Oryza sativa Os08g0250700 (Os08g0250700 protein) [Q6YW09]

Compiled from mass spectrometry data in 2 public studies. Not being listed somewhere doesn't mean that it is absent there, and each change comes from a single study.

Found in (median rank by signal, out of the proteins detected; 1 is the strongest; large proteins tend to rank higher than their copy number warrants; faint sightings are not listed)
- shoot — no. 2900 of 4300 (1 study)
- shoot (Oryza sativa with Rhizoctonia solani) — no. 2900 of 4300 (1 study)
- leaf — no. 4800 of 7800 (1 study)